Title: UAP1, UDP-N-acetylglucosamine diphosphorylase, Candida albicans [A0A1D8PNG6]

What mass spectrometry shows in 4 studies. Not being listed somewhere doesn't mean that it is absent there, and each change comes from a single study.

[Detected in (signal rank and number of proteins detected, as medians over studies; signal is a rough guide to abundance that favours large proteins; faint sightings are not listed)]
- cultured cells	no. 680 of 3600 (3 studies, 540 to 810)
- bone marrow-derived macrophages (Mus musculus with Candida albicans)	no. 2500 of 9300 (1 study)

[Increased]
- Lee medium vs YNB minimal medium [Candida albicans SC5314 cells]: 2.5× (n=4)
- Spider medium vs YNB minimal medium [Candida albicans SC5314 cells]: 2.4× (n=4)